## Protein disulfide-isomerase (PDI1) in Saccharomyces cerevisiae

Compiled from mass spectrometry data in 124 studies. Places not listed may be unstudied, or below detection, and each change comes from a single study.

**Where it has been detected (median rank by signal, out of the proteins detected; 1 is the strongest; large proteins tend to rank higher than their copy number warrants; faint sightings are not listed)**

meiotic cells | no. 41 of 2600 (1 study)
colonies | no. 100 of 2500 (1 study)
cultured cells | no. 160 of 2700 (98 studies, middle half 110 to 220)

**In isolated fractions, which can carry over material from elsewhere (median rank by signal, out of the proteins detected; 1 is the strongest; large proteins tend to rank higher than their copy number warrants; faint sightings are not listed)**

cultured cells, 6,000 g pellet | no. 14 of 4000 (1 study)
cultured cells, ER membranes, Rtn1 immunoisolation | no. 10 of 1600 (1 study)
cultured cells, vacuoles | no. 12 of 1600 (4 studies, 9 to 19)
cultured cells, 3,000 g pellet | no. 43 of 3900 (1 study)
cultured cells, 1,000 g pellet | no. 57 of 3900 (1 study)
cultured cells, 12,000 g pellet | no. 92 of 3600 (1 study)
cultured cells, nucleus | no. 120 of 3400 (2 studies, 81 to 160)
cultured cells, crude membranes | no. 130 of 3500 (1 study)
cultured cells, mitochondria | no. 120 of 2600 (7 studies, 40 to 340)
cultured cells, soluble fraction | no. 160 of 2200 (4 studies, 57 to 270)
cultured cells, 24,000 g pellet | no. 200 of 3400 (1 study)
cultured cells, vacuolar membrane | no. 230 of 2600 (1 study)
cultured cells, insoluble fraction | no. 260 of 3000 (2 studies, 240 to 280)
cultured cells, ribosomes | no. 560 of 1900 (1 study)
cultured cells, 78,000 g pellet | no. 680 of 2800 (1 study)
cultured cells, chromatin | no. 1000 of 4300 (2 studies, 820 to 1200)

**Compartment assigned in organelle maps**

endoplasmic reticulum | yeast cells

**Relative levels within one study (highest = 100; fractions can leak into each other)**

fractions of cultured cells: ER membranes, Rtn1 immunoisolation 100, whole 11, crude membranes 11, carbonate-washed membranes 2
fractions of cultured cells: 100 kDa filter retentate 100, 50 kDa filter retentate 71, 30 kDa filter retentate 10
fractions of cultured cells: 6,000 g pellet 100, 3,000 g pellet 79, 1,000 g pellet 76, 12,000 g pellet 43, down to cytosol 1

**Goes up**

tunicamycin (4 h) vs untreated — wild-type Saccharomyces cerevisiae cells grown in SCD medium — 4.2x (n=4)
tunicamycin (2 h) vs untreated — wild-type Saccharomyces cerevisiae cells grown in SCD medium — 1.9x (n=4)
tunicamycin (4 h) vs untreated, in rpn4 deletion cells — wild-type Saccharomyces cerevisiae cells grown in SCD medium — 2.8x (n=4)
nitrogen limitation (C/N 30) vs carbon limitation — Saccharomyces cerevisiae chemostat cultures at dilution rate 0.2 per hour — 2x (n=2)
nitrogen limitation (C/N 50) vs carbon limitation — Saccharomyces cerevisiae chemostat cultures at dilution rate 0.2 per hour — 3.6x (n=2)
nitrogen limitation (C/N 115) vs carbon limitation — Saccharomyces cerevisiae chemostat cultures at dilution rate 0.2 per hour — 4.1x (n=2)
NatB catalytic subunit (naa20) knockout vs wild type, both in synthetic complete medium at 30 °C — BY4741 yeast cells — 1.7x (n=4)
12 °C vs 30 °C — Saccharomyces cerevisiae bioethanol strain Ethanol Red grown in anaerobic glucose-limited chemostats — 2.3x (n=3)
37 °C for 60 min vs 25 °C, wild type — Saccharomyces cerevisiae cells — 1.8x (n=3)
42 °C for 60 min vs 25 °C, wild type — Saccharomyces cerevisiae cells — 1.7x (n=3)
37 °C for 60 min vs 25 °C, Hsf1-depleted Msn2/4-deleted cells — Saccharomyces cerevisiae cells — 1.8x (n=3)
10 mM 3-AT (15 min) vs untreated, monosome fraction — sucrose gradient fractions of formaldehyde-crosslinked cytoplasmic extracts from Saccharomyces cerevisiae BY4741 cells — 2.6x (n=4)
10 h vs 0 h in sporulation medium — diploid SK1 budding yeast cells — 1.7x (n=3)
41°C for 4 h vs 25°C, in wild-type — Saccharomyces cerevisiae BY4741 cells grown in YPD — 1.7x (n=3)
heat stress (39 C) vs unstressed — formaldehyde cross-linked total lysate (low-speed clarified) of Saccharomyces cerevisiae cells expressing Myc-tagged Tpk3 — 1.7x (n=3)
8 mM DTT (2 h) vs untreated — whole-cell homogenate of Saccharomyces cerevisiae (strain SSY122) cells grown in SCD medium — 2.7x (n=3)
2 ug/ml tunicamycin (3 h) vs untreated — whole-cell homogenate of Saccharomyces cerevisiae (strain SSY122) cells grown in SCD medium — 4.1x (n=3)
prior heat shock vs no heat shock, 1 h glucose starvation — haploid Saccharomyces cerevisiae cells grown in SCD medium — 2.1x (n=4)
prior heat shock vs no heat shock, 20 h glucose starvation — haploid Saccharomyces cerevisiae cells grown in SCD medium — 2.3x (n=4)
prior heat shock vs no heat shock, 1 h glucose starvation with antimycin A — haploid Saccharomyces cerevisiae cells grown in SCD medium — 1.5x (n=4)

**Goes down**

oleate vs glucose as carbon source — whole cells of Saccharomyces cerevisiae strain BY4741 — 1.8x (n=4)

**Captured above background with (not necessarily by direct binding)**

V5-Pdr3 pull-down vs untagged control, both under import stress — anti-V5 pull-downs of V5-Pdr3 from W303 yeast cells vs anti-V5 pull-downs from W303 yeast cells (no V5 tag control) — 2.9x (n=2)
Tom6 wild-type trap-peptide pull-down vs cysteine-blocked control beads — pull-downs with peptide-coupled SulfoLink beads from cytosolic fractions of Saccharomyces cerevisiae grown on glycerol medium — 8.1x (n=3)
Tom6 Pfa trap-peptide pull-down vs cysteine-blocked control beads — pull-downs with peptide-coupled SulfoLink beads from cytosolic fractions of Saccharomyces cerevisiae grown on glycerol medium — 11x (n=3)

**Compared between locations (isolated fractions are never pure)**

pellet vs supernatant fraction, unstressed — high-speed sedimentation fractions of cross-linked lysate of Saccharomyces cerevisiae cells expressing Myc-tagged Tpk3 — 28x lower (n=3)
Elo3-isolated ER membranes vs whole cell lysate — Saccharomyces cerevisiae cells expressing Elo3 bait grown in SCD complete medium — 2.2x lower (n=3)
Rtn1-isolated ER membranes vs whole cell lysate — Saccharomyces cerevisiae cells expressing Rtn1 bait grown in SCD complete medium — 2.3x lower (n=3)

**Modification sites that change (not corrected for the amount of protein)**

S351 phosphorylation (P17967): nitrogen starvation vs exponential growth, wild type — Saccharomyces cerevisiae wild-type cells grown in synthetic dextrose complete medium — 4.3x higher (n=6)
S362 phosphorylation (P17967): 8 days of starvation vs exponential growth, both untreated — Saccharomyces cerevisiae cells grown in SD medium — 5.2x higher (n=3)